## PDGFC Platelet-derived growth factor C in Homo sapiens [Q9NRA1]

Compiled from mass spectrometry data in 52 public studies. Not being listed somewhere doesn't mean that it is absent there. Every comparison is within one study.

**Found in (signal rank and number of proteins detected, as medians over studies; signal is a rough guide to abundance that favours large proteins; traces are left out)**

- inner annulus fibrosus; #200 of 970 (1 study)
- NP/inner annulus fibrosus; #250 of 990 (1 study)
- nucleus pulposus; #230 of 830 (1 study)
- outer annulus fibrosus; #370 of 1500 (1 study)
- tear fluid; #960 of 2700 (4 studies, 320 to 1800)
- kidney organoids; #1300 of 4200 (1 study)
- retinal pigment epithelium; #1700 of 7100 (1 study)
- sputum; #1200 of 2000 (1 study)
- urine; #1300 of 2000 (1 study)
- skeletal muscle fibers; #1700 of 3200 (1 study)
- iPSC-derived retinal pigment epithelium; #3100 of 7600 (1 study)
- cortical organoids; #2800 of 6100 (1 study)
- platelets; #2300 of 3800 (2 studies, 2000 to 2500)
- renal proximal tubular epithelial cells; #3800 of 7500 (1 study)
- thoracic aorta; #3700 of 6800 (1 study)
- carotid atherosclerotic plaque; #3100 of 4400 (1 study)
- cerebral organoids; #4000 of 7300 (2 studies, 3300 to 4600)
- renal proximal tubular epithelial cells (Homo sapiens with BK polyomavirus); #4100 of 7500 (1 study)
- midbrain organoids; #3900 of 6300 (1 study)
- peripheral blood mononuclear cells; #4000 of 6600 (1 study)
- ARPE-19 cells; #4700 of 8300 (1 study)
- skin fibroblasts; #4500 of 7300 (2 studies, 3700 to 5300)
- iPSC-derived astrocytes; #4500 of 6900 (2 studies, 4400 to 4600)
- IMR-90 cells; #5400 of 8500 (1 study)
- MDA-MB-231 cells; #6100 of 9400 (1 study)
- NCI-H660 cells; #6200 of 9500 (1 study)

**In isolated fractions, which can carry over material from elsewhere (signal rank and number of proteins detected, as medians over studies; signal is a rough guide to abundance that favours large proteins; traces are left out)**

- UM-UC-3 cells, extracellular matrix; #110 of 650 (1 study)
- H1703 cells, culture medium; #160 of 1100 (1 study)
- H522 cells, culture medium; #220 of 1300 (1 study)
- HEK293 cells, culture medium; #540 of 2500 (1 study)
- mesenchymal stromal cells, extracellular vesicles; #570 of 2200 (1 study)
- iPSC-derived astrocytes, culture medium; #700 of 3100 (1 study)
- MIA PaCa-2 cells, culture medium; #650 of 2600 (2 studies, 610 to 690)
- iPSC-derived cardiac fibroblast matrix, decellularized extracellular matrix; #1100 of 5700 (1 study)

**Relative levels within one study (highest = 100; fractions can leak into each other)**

- HCC1187 cells 100, BT-549 cells 81, HCC1937 cells 60, HCC70 cells 56, down to MCF7 cells 38

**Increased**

- extracellular vesicles isolated from human amniotic fluid | term vs second trimester gestation | 2.8× (n=6)
- differentiated polarized monolayers of human ARPE-19 cells | LPS (24 h) vs untreated | 1.4× (n=3)
- 10-week cortical organoids differentiated from human induced pluripotent stem cells vs human induced pluripotent stem cells (UCLiOO017-A-1 line) | cortical organoids (IDMA medium) vs undifferentiated iPSCs | quantified only in IDMA organoid (n=3)
- 10-week cortical organoids differentiated from human induced pluripotent stem cells vs human induced pluripotent stem cells (UCLiOO017-A-1 line) | cortical organoids (BrainPhys medium) vs undifferentiated iPSCs | quantified only in BrainPhys organoid (n=3)
- human HT-1080 cells | NCGC-6782 (1 µM, 24 h) vs DMSO | 1.8× (n=4)
- human Huh7 hepatoma cells | 10 mM FAC vs untreated | 1.7× (n=4)
- human Huh7 hepatoma cells | 10 mM FAC with copper vs untreated | 1.6× (n=4)
- decellularized extracellular matrix deposited by iPSC-derived cardiac fibroblasts | pro-fibrotic conditions (no bFGF, higher seeding density) vs control (bFGF) | 5.9× (n=3)
- human iPSC-derived cardiomyocytes | day 60 vs day 5 of maturation, wild type | quantified only in WT day 60 flat (n=3)
- human induced pluripotent stem cells differentiated into keratinocytes in culture | day 17 of differentiation vs day 0 | quantified only in Day 17 (n=5)
- culture medium of human kidney PDGFRβ+ mesenchymal cells | TGF-β1 (72 h) vs untreated | 1.5× (n=3)
- culture medium of human kidney PDGFRβ+ mesenchymal cells | TGF-β1 (96 h) vs untreated | 1.5× (n=3)
- conditioned medium of immortalized Duchenne muscular dystrophy human myotubes | TGFb1 (20 ng/ml, 5 h) vs untreated, both with control siRNA | 2.9× (n=3)
- human ReNcell neural stem cells differentiated into neurons | day 18 vs day 0 of neuronal induction, 2D culture | 1.5× (n=2)
- human ReNcell neural stem cells differentiated into neurons | day 3 vs day 0 of neuronal induction, 3D culture | 2.5× (n=2)
- human ReNcell neural stem cells differentiated into neurons | day 8 vs day 0 of neuronal induction, 3D culture | 3.7× (n=2)
- human ReNcell neural stem cells differentiated into neurons | day 18 vs day 0 of neuronal induction, 3D culture | 4.8× (n=2)
- intact dorsal forebrain-enriched telencephalic organoids grown from human H9 embryonic stem cells | day 60 vs day 40 | 1.3× (n=3)
- intact dorsal forebrain-enriched telencephalic organoids grown from human H9 embryonic stem cells | day 90 vs day 60 | 1.5× (n=3)

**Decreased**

- concentrated conditioned medium of human bone marrow-derived multipotent stromal cells cultured in serum-free medium | CHIR99021 plus IFN-gamma vs untreated | 1.7× (n=4)
- human HMC3 microglial cells | narciclasine (24 h) vs DMSO | 2× (n=3)
- human induced pluripotent stem cells 201B7 vs human dermal fibroblasts HDF1388 in culture | iPSC 201B7 vs parental dermal fibroblasts | quantified only in Fibroblasts (n=3)
- serum-free culture medium of human MDA-MB-231 breast cancer cells | palbociclib (7 days) vs DMSO | 1.5× (n=3)
- conditioned medium of human MIA PaCa-2 cells | MMP15 siRNA vs control siRNA | 1.7× (n=3)
- conditioned medium of human pancreatic stellate cells | crenolanib vs PDGFB | 2.1× (n=3)
- human induced pluripotent stem cell-derived retinal pigment epithelium monolayers | 12 h after enzymatic dissociation vs undissociated monolayer | 3.2× (n=3)
- human induced pluripotent stem cell-derived retinal pigment epithelium monolayers | 48 h after enzymatic dissociation vs undissociated monolayer | 2.5× (n=3)

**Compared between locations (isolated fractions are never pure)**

- extracellular vesicles from human MDA-MB-231 breast cancer cells | MoVes vs small EVs | 4× lower (n=3)